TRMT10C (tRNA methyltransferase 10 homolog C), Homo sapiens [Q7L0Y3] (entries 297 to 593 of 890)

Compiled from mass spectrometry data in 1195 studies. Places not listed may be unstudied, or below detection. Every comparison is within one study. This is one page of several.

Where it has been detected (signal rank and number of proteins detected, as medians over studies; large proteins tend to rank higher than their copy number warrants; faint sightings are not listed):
• NB4 cells  no. 1400 of 4900 (2 studies, 1100 to 1700)
• SW1463 cells  no. 1800 of 8600 (1 study)
• A2780 cells  no. 1500 of 6100 (4 studies, 1300 to 1900)
• skin tumor  no. 1600 of 6500 (1 study)
• hematopoietic stem cells  no. 1100 of 3500 (1 study)
• Caco-2 cells  no. 1400 of 5200 (5 studies, 690 to 2400)
• NCH82 cells  no. 1000 of 2600 (1 study)
• 451Lu cells  no. 1200 of 4000 (1 study)
• SQ20B cells  no. 1100 of 3200 (1 study)
• THP-1 cells  no. 1400 of 5000 (16 studies, middle half 1200 to 1600)
• NT2 cells  no. 1500 of 6100 (2 studies, 1200 to 1800)
• AC16 cells (Homo sapiens with Severe acute respiratory syndrome coronavirus 2)  no. 1300 of 4400 (1 study)
• LNCaP-abl cells  no. 860 of 1900 (1 study)
• bone marrow plasma cells  no. 1400 of 4900 (2 studies, 970 to 1800)
• CCRF-CEM cells  no. 1200 of 3600 (1 study)
• 2-cell embryo  no. 1600 of 6100 (1 study)
• NCI-H292 cells  no. 900 of 2000 (1 study)
• VL-17A cells  no. 1600 of 6100 (1 study)
• UMRC-2 cells  no. 980 of 2400 (1 study)
• Huh7 xenograft tumor (Homo sapiens with Mus musculus)  no. 1300 of 4400 (1 study)
• peripheral blood leukemia cells  no. 1500 of 5600 (3 studies, 1400 to 1700)
• N/TERT keratinocytes  no. 1400 of 4700 (1 study)
• colon cancer cells  no. 1600 of 6100 (1 study)
• kidney tubulointerstitium  no. 1700 of 6800 (1 study)
• HFFF-TERT fibroblasts (Homo sapiens with human cytomegalovirus)  no. 1500 of 5800 (1 study)
• glioma stem cells  no. 1700 of 7000 (3 studies, 980 to 1800)
• OV81.2 cells  no. 1700 of 7200 (1 study)
• Ewing sarcoma cells  no. 1700 of 7300 (1 study)
• hippocampal graft (Homo sapiens with Mus musculus)  no. 1800 of 7600 (1 study)
• CHME3 cells  no. 1300 of 3800 (1 study)
• HUVEC-CS cells  no. 1600 of 5900 (1 study)
• white matter  no. 1700 of 6900 (1 study)
• pancreatic stellate cells  no. 1300 of 4200 (1 study)
• HEK293 Flp-In cells  no. 1900 of 8400 (1 study)
• podocytes  no. 1100 of 2900 (1 study)
• PeTa cells  no. 1300 of 3700 (1 study)
• cholangiocytes  no. 1800 of 7500 (1 study)
• AML blasts  no. 1600 of 5800 (2 studies, 1400 to 1700)
• DKFZ-BT40 cells  no. 1600 of 5600 (1 study)
• MOLT-4 cells  no. 1600 of 5600 (2 studies, 1300 to 1800)
• KCNR cells  no. 2000 of 8700 (1 study)
• adrenal gland  no. 1700 of 6900 (2 studies, 1100 to 2400)
• MDA-MB-231 cells  no. 1400 of 4700 (33 studies, middle half 1100 to 1800)
• peripheral blood AML blasts  no. 1600 of 5500 (1 study)
• cerebral organoids  no. 1700 of 6100 (6 studies, 850 to 3000)
• Ramos cells  no. 1400 of 4500 (5 studies, 1100 to 2300)
• MOLT-16 cells  no. 1200 of 3400 (1 study)
• astrocytes  no. 1500 of 4800 (2 studies, 910 to 2000)
• granulosa cells  no. 1300 of 4000 (4 studies, 1100 to 2000)
• stem cell-derived islets  no. 1500 of 4700 (1 study)
• A673 cells  no. 1600 of 5900 (2 studies, 1400 to 1800)
• Huh1 cells  no. 1600 of 5900 (2 studies, 1100 to 2200)
• CD34+ bone marrow cells  no. 1400 of 4100 (1 study)
• transplanted colon organoids  no. 1500 of 4700 (1 study)
• LP-1 cells  no. 1900 of 8100 (1 study)
• colon goblet cells  no. 1800 of 6800 (1 study)
• T cells  no. 1400 of 4400 (5 studies, 1000 to 2300)
• HepAD38 cells  no. 1400 of 4400 (1 study)
• THP-1 macrophages  no. 1500 of 4800 (8 studies, middle half 1300 to 1700)
• amniotic fluid cells  no. 1100 of 2700 (1 study)
• BeWo b30 cells  no. 1400 of 4000 (1 study)
• LS174T cells  no. 1500 of 4700 (2 studies, 1300 to 1700)
• BxPC-3 cells  no. 1300 of 3300 (3 studies, 1300 to 1400)
• SCC61 cells  no. 1300 of 3300 (1 study)
• left ventricle  no. 1600 of 5000 (5 studies, 1300 to 2000)
• luminal progenitor cells  no. 1700 of 5800 (1 study)
• LGG275 astrocytoma cells  no. 1600 of 5300 (1 study)
• enteroids  no. 1700 of 6300 (1 study)
• lentoid bodies  no. 2000 of 8700 (1 study)
• KURAMOCHI cells  no. 1600 of 5100 (1 study)
• H4 neuroglioma cells  no. 1300 of 3500 (1 study)
• medulloblastoma  no. 1900 of 7700 (2 studies, 1800 to 2000)
• JHOC-5 cells  no. 1800 of 6900 (2 studies, 1500 to 2100)
• colorectal cancer organoids  no. 1700 of 6300 (2 studies, 690 to 2800)
• dermal microvascular endothelial cells  no. 1800 of 6700 (2 studies, 1600 to 2000)
• CD8+ T cells  no. 1200 of 2900 (1 study)
• metastatic pancreatic ductal adenocarcinoma tumor  no. 1800 of 7000 (1 study)
• iPSC-derived cardiomyocyte differentiation culture  no. 1500 of 4400 (1 study)
• WPMY-1 cells  no. 1200 of 3100 (1 study)
• hESC-derived organoids  no. 1900 of 7200 (1 study)
• Hs 766T cells  no. 1200 of 2700 (1 study)
• gingival epithelial cells  no. 750 of 1100 (1 study)
• MCF7-TR cells  no. 1300 of 3100 (1 study)
• HT-1080 cells  no. 1600 of 5000 (5 studies, 800 to 1900)
• myospheres  no. 1100 of 2500 (1 study)
• SeAx cells  no. 1300 of 3500 (1 study)
• colorectal tumor  no. 1400 of 4000 (5 studies, 1100 to 1900)
• tumor  no. 1800 of 6200 (1 study)
• MKN cells  no. 1100 of 2200 (1 study)
• bone marrow mesenchymal stem cells  no. 1700 of 5500 (2 studies, 1100 to 2200)
• iPSC-derived midbrain dopaminergic neurons  no. 1900 of 6800 (2 studies, 1800 to 1900)
• OVSAHO cells  no. 1600 of 5000 (1 study)
• pluripotent stem cell-derived neurons  no. 1400 of 4100 (1 study)
• Mast97 cells  no. 2100 of 8700 (1 study)
• medulloblastoma tumor  no. 2100 of 8300 (1 study)
• 2102Ep cells  no. 1300 of 3200 (1 study)
• BEAS-2B cells  no. 1600 of 5100 (2 studies, 1600 to 1700)
• HCT-15 cells  no. 1800 of 5900 (2 studies, 1200 to 2300)
• MAST109 cells  no. 2100 of 8700 (1 study)
• vertebra bone marrow  no. 1700 of 5400 (1 study)
• AMO-1 cells  no. 1400 of 3900 (2 studies, 900 to 2000)
• 92-1 cells  no. 1200 of 2900 (1 study)
• HPB-ALL cells  no. 1300 of 3200 (1 study)
• breast tumor  no. 1500 of 4400 (4 studies, 1000 to 1900)
• NUGC cells  no. 1100 of 2200 (1 study)
• PNT1A cells  no. 1700 of 5300 (1 study)
• iPSC-derived cortical neurons  no. 1700 of 5500 (2 studies, 930 to 2500)
• QH cells  no. 1400 of 3500 (1 study)
• HFFF2 cells  no. 1900 of 6700 (1 study)
• ovarian tumor  no. 2000 of 7300 (3 studies, 1600 to 2300)
• SUP-T1 cells  no. 1300 of 3100 (1 study)
• oocytes  no. 1000 of 1900 (1 study)
• MDA-MB-435 cells  no. 1000 of 2000 (1 study)
• A549 cells (Homo sapiens with Influenza B virus)  no. 1700 of 5300 (1 study)
• NUGC-4 cells  no. 1100 of 2300 (1 study)
• UPMM3 cells  no. 1300 of 3200 (1 study)
• UM-UC-3 cells  no. 1500 of 4100 (2 studies, 1400 to 1600)
• OECM-1 cells  no. 1900 of 6700 (1 study)
• cancer-associated fibroblasts  no. 1900 of 6700 (2 studies, 1500 to 2300)
• H1299 cells  no. 2000 of 7300 (3 studies, 770 to 2300)
• A549-ACE2 cells (Homo sapiens with Severe acute respiratory syndrome coronavirus 2)  no. 1800 of 5700 (3 studies, 810 to 2300)
• lung adenocarcinoma cells  no. 2000 of 7100 (2 studies, 620 to 3300)
• synovial membrane  no. 2000 of 7000 (1 study)
• HUVEC  no. 1900 of 6500 (5 studies, 1200 to 2600)
• jejunal enterocytes  no. 1900 of 6200 (1 study)
• NCI-H838 cells  no. 1300 of 3100 (1 study)
• glioblastoma cells  no. 1900 of 6400 (5 studies, 950 to 3000)
• MKN45 cells  no. 1200 of 2400 (1 study)
• KM12L4a cells  no. 1800 of 5600 (1 study)
• HCC1937 cells  no. 1500 of 4100 (1 study)
• peripheral blood leukocytes  no. 1500 of 4100 (1 study)
• LPS141 cells  no. 1900 of 6600 (1 study)
• CD4+CCR6+ T cells  no. 1700 of 5000 (1 study)
• iPSC-derived cardioids  no. 1600 of 4600 (1 study)
• patient-derived tumoroids  no. 2000 of 6600 (1 study)
• HBEC3-KT cells  no. 1600 of 4600 (1 study)
• aortic endothelial cells  no. 1900 of 6100 (2 studies, 1400 to 2400)
• dermal lymphatic endothelial cells  no. 1700 of 4600 (1 study)
• prefrontal cortex  no. 2300 of 8500 (1 study)
• Capan-2 cells  no. 1500 of 3700 (2 studies, 1300 to 1700)
• hCMEC/D3 cells  no. 1800 of 5500 (2 studies, 1600 to 2000)
• mammary epithelial and breast cancer cell lines  no. 1600 of 4300 (1 study)
• MDA-MB-436 cells  no. 1000 of 1600 (1 study)
• CD4+ T cells  no. 2200 of 7700 (2 studies, 1100 to 3300)
• LM2 cells  no. 2100 of 7400 (1 study)
• hepatic stellate cells  no. 2000 of 6400 (1 study)
• bronchial epithelial cells  no. 1700 of 4600 (2 studies, 1300 to 2100)
• OVCAR-8 cells  no. 2000 of 6300 (2 studies, 1900 to 2100)
• iPSC-derived astrocytes  no. 2100 of 6800 (4 studies, 950 to 2900)
• A549-ACE2 cells  no. 1900 of 5700 (3 studies, 900 to 2200)
• NCI-H2030 cells  no. 1900 of 5600 (2 studies, 1600 to 2100)
• HFFF-TERT fibroblasts (Homo sapiens with Vaccinia virus)  no. 2100 of 6900 (2 studies, 1900 to 2300)
• ileum  no. 1500 of 3500 (1 study)
• BJ-5ta cells  no. 2000 of 6400 (1 study)
• jejunal enteroids  no. 2100 of 6700 (1 study)
• Flp-In 293 cells  no. 2200 of 7700 (1 study)
• endothelial colony forming cells  no. 2300 of 8300 (1 study)
• AsPC-1 cells  no. 1600 of 4000 (3 studies, 1500 to 1700)
• liver sinusoidal endothelial cells  no. 2100 of 6800 (1 study)
• ALL-SIL cells  no. 1500 of 3300 (1 study)
• liver metastasis  no. 2100 of 7000 (1 study)
• DKFZ-BT66 cells  no. 1900 of 5700 (1 study)
• prostate cancer organoids  no. 2100 of 7100 (1 study)
• hepatic progenitor cells  no. 1500 of 3400 (1 study)
• SKOV3-IP1 cells  no. 2000 of 6300 (1 study)
• HFFF-TERT fibroblasts  no. 2100 of 6900 (2 studies, 2000 to 2300)
• MRC-5 cells (Homo sapiens with Simian adenovirus Y25 with Severe acute respiratory syndrome coronavirus 2)  no. 2000 of 5900 (1 study)
• myocardium  no. 1400 of 2800 (1 study)
• cortical organoids  no. 1800 of 4900 (4 studies, 1400 to 1900)
• RPE1 cells  no. 1700 of 4600 (3 studies, 920 to 2200)
• LNCaP AI cells  no. 2100 of 6700 (1 study)
• skeletal muscle fibers  no. 1400 of 2800 (2 studies, 1200 to 1600)
• MKL-1 cells (Homo sapiens with Merkel cell polyomavirus)  no. 1600 of 3900 (1 study)
• HPAF-II cells  no. 1300 of 2700 (3 studies, 1300 to 1800)
• A-498 cells  no. 1900 of 5300 (2 studies, 1800 to 2000)
• stem cell-derived cardiomyocyte aggregates  no. 1600 of 4000 (1 study)
• CA1 region of hippocampus  no. 1900 of 5300 (1 study)
• HepaRG cells  no. 1200 of 2200 (3 studies, 1200 to 1400)
• HGEK-16 gingival keratinocytes (Homo sapiens with Aggregatibacter actinomycetemcomitans)  no. 1500 of 3300 (1 study)
• iPSC-derived endothelial cells  no. 2100 of 6700 (1 study)
• skin organoid epidermis  no. 2200 of 7100 (1 study)
• CHP-212 cells  no. 1200 of 1900 (1 study)
• KARPAS-45 cells  no. 1500 of 3400 (1 study)
• U251 cells  no. 2000 of 5400 (3 studies, 1700 to 2300)
• memory T cells  no. 2000 of 5500 (1 study)
• NCI-H1568 cells  no. 2300 of 7200 (1 study)
• MRC-5 cells  no. 2000 of 5900 (1 study)
• placenta barrier model  no. 2200 of 7000 (1 study)
• HSB-2 cells  no. 1500 of 3300 (1 study)
• LOUCY cells  no. 1600 of 3600 (1 study)
• SW48 cells  no. 1600 of 3400 (1 study)
• fibroblasts (Homo sapiens with Murine respirovirus)  no. 2300 of 7300 (1 study)
• EBC-1 cells  no. 1900 of 5000 (2 studies, 1800 to 2000)
• pancreatic cancer cell lines  no. 1600 of 3500 (1 study)
• interventricular septum  no. 2000 of 5400 (1 study)
• HPDE cells  no. 1400 of 2500 (1 study)
• lung endothelial cells  no. 2500 of 8500 (1 study)
• diffuse intrinsic pontine glioma cells  no. 1600 of 3300 (1 study)
• pelvis bone marrow  no. 2000 of 5500 (1 study)
• brain endothelial cells  no. 2500 of 8500 (1 study)
• ABC-1 cells  no. 1600 of 3300 (1 study)
• AC16 cells  no. 2200 of 6500 (2 studies)
• colorectal adenoma  no. 2000 of 5200 (2 studies, 1900 to 2100)
• bronchial epithelial cells (Homo sapiens with Severe acute respiratory syndrome coronavirus 2)  no. 2000 of 5400 (1 study)
• urothelial tumor cells  no. 1700 of 3700 (1 study)
• kidney endothelial cells  no. 2500 of 8500 (1 study)
• coronary artery smooth muscle cells  no. 1700 of 3700 (2 studies, 1000 to 2300)
• LX-2 cells  no. 2300 of 7300 (2 studies, 1800 to 2900)
• prostate  no. 1900 of 4700 (2 studies, 700 to 3000)
• ARPE-19 cells  no. 2200 of 6600 (2 studies, 1900 to 2600)
• THP-1 cells (Homo sapiens with Mycobacterium marinum)  no. 1500 of 3100 (1 study)
• tonsil  no. 1900 of 5000 (1 study)
• primary hepatocytes  no. 2000 of 5400 (2 studies, 1400 to 2700)
• craniopharyngioma  no. 2000 of 5300 (1 study)
• blood outgrowth endothelial cells  no. 2500 of 8300 (1 study)
• hepatocytes  no. 1800 of 4100 (7 studies, 1200 to 2500)
• substantia nigra  no. 2000 of 5000 (2 studies, 1300 to 2600)
• aortic smooth muscle cells  no. 2000 of 5300 (1 study)
• JeKo-1 cells  no. 2100 of 5500 (1 study)
• OE33 cells  no. 1900 of 4600 (2 studies, 1500 to 2300)
• melanoma  no. 2400 of 7400 (2 studies, 1700 to 3100)
• RPTEC/TERT1 cells  no. 1600 of 3300 (2 studies, 1500 to 1700)
• cardiac organoids  no. 2000 of 5200 (2 studies, 1700 to 2400)
• kidney  no. 1800 of 3900 (5 studies, 1400 to 2000)
• endothelial cells  no. 1800 of 4300 (1 study)
• adrenal medulla  no. 1400 of 2400 (1 study)
• heart  no. 1700 of 3500 (4 studies, 1100 to 2500)
• Huh7 cells (Homo sapiens with Poliovirus)  no. 1200 of 1800 (1 study)
• coronary artery endothelial cells  no. 1800 of 3900 (4 studies, 1200 to 2100)
• skeletal muscle  no. 1800 of 4200 (5 studies, 960 to 3500)
• HFE cells  no. 1200 of 1700 (1 study)
• pleura  no. 2100 of 5500 (1 study)
• fibroblasts  no. 2300 of 6800 (5 studies, 1300 to 3200)
• OPM-2 cells  no. 2600 of 8100 (1 study)
• CaOV3 cells  no. 2000 of 5000 (1 study)
• umbilical vein endothelial cells  no. 2100 of 5600 (4 studies, 1100 to 3400)
• SK-HEP-1 cells  no. 1700 of 3600 (1 study)
• right atrial appendage  no. 1800 of 3900 (1 study)
• epidermal keratinocytes  no. 1700 of 3400 (2 studies, 860 to 2500)
• HGEK-16 gingival keratinocytes (Homo sapiens with Aggregatibacter aphrophilus)  no. 1700 of 3300 (1 study)
• naive T cells  no. 2100 of 5400 (1 study)
• cardiac endothelial cells  no. 2700 of 8400 (1 study)
• neuroepithelial stem cells  no. 1700 of 3200 (1 study)
• iPSC-derived astrocytes (Homo sapiens with JC polyomavirus)  no. 2500 of 7600 (1 study)
• iPSC-derived retinal pigment epithelium  no. 2500 of 7600 (1 study)
• iPSC-derived podocytes  no. 1700 of 3400 (1 study)
• kidney cortex  no. 2000 of 4600 (2 studies, 1800 to 2200)
• lung  no. 2500 of 7300 (4 studies, 1500 to 4200)
• head and neck squamous cell carcinoma tumor  no. 2800 of 9200 (1 study)
• midbrain organoids  no. 2300 of 6300 (1 study)
• H1975 cells  no. 1600 of 3000 (1 study)
• Huh-7 Lunet cells  no. 1500 of 2700 (1 study)
• SK-OV-3 cells  no. 2000 of 4800 (3 studies, 1100 to 2600)
• patient-derived glioblastoma cells  no. 1900 of 4100 (1 study)
• liver endothelial cells  no. 2700 of 8400 (1 study)
• telencephalic organoids  no. 2300 of 5900 (1 study)
• urothelial tumoroids  no. 1800 of 3800 (1 study)
• pancreatic β-like cell spheroids  no. 1400 of 2400 (1 study)
• PL45 cells  no. 1500 of 2500 (1 study)
• MUTZ-3 cells  no. 1900 of 4200 (1 study)
• bronchial epithelial cells (Homo sapiens with Severe acute respiratory syndrome-related coronavirus)  no. 2200 of 5400 (1 study)
• neural stem cell spheroids  no. 1500 of 2600 (1 study)
• differentiated neurons  no. 1700 of 3200 (1 study)
• pancreatic neuroendocrine neoplasm  no. 2500 of 7000 (1 study)
• liver  no. 2100 of 4900 (15 studies, middle half 1800 to 2600)
• UPMM2 cells  no. 1600 of 3000 (1 study)
• SW1710 cells  no. 1500 of 2500 (1 study)
• Caki-1 cells  no. 1700 of 3400 (1 study)
• SCaBER cells  no. 2200 of 5400 (1 study)
• CD8+ CAR-T cells  no. 2400 of 6400 (1 study)
• thoracic aorta  no. 2500 of 6800 (1 study)
• epithelial cells  no. 1600 of 2900 (1 study)
• chronic lymphocytic leukemia cells  no. 1900 of 3800 (3 studies, 1600 to 2600)
• DU145 cells  no. 2400 of 6200 (2 studies, 2300 to 2500)
• ReN-derived astrocytes  no. 1500 of 2300 (1 study)
• RERF-LC-KJ cells  no. 1700 of 3300 (1 study)
• A549-ACE2 cells (Homo sapiens with Severe acute respiratory syndrome-related coronavirus)  no. 2300 of 5700 (1 study)
• adipocytes  no. 1900 of 3700 (2 studies, 1300 to 2400)
• ECRF24 cells  no. 1800 of 3300 (1 study)
• iPSC-derived macrophages  no. 2200 of 5300 (3 studies, 2200 to 2700)
• synovial fibroblasts  no. 2400 of 6000 (1 study)
• keratinocytes  no. 2000 of 4100 (6 studies, 1500 to 2300)
• OE19 cells  no. 1800 of 3200 (1 study)
• brain microvascular endothelial cells  no. 2200 of 4900 (5 studies, 2100 to 2300)
• HGEK-16 gingival keratinocytes  no. 1700 of 3100 (1 study)
• microglia  no. 2600 of 7200 (1 study)
• cultured adipocytes  no. 2400 of 6000 (1 study)
• mammary xenograft tumor (Homo sapiens with Mus musculus)  no. 2800 of 8100 (1 study)
• hippocampus  no. 2100 of 4700 (2 studies, 1900 to 2400)
• PANC-1 and stellate cell co-culture  no. 1400 of 2000 (1 study)
• HFF-1 cells (Homo sapiens with Human betaherpesvirus 5)  no. 2200 of 5100 (1 study)
• foreskin fibroblasts  no. 2200 of 5100 (2 studies, 1900 to 2600)
• HMEC-1 cells  no. 1800 of 3300 (1 study)
• mesenchymal stem cells  no. 2200 of 4800 (4 studies, 1500 to 2900)
• UPMD2 cells  no. 1800 of 3200 (1 study)
• SUIT-2 cells  no. 1500 of 2300 (2 studies, 1400 to 1600)
• skull  no. 2300 of 5100 (1 study)